# pks12, Mycoketide-CoA synthase in Mycobacterium tuberculosis

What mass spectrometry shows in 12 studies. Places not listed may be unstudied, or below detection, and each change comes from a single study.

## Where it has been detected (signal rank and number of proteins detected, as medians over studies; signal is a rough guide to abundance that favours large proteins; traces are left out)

- cultured cells: rank 520 of 2100 (10 studies, middle half 340 to 700)

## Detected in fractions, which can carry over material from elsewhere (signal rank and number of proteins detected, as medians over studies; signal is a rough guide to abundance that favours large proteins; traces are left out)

- cultured cells, inner membrane domain: rank 110 of 570 (1 study)
- cultured cells, culture medium: rank 160 of 730 (1 study)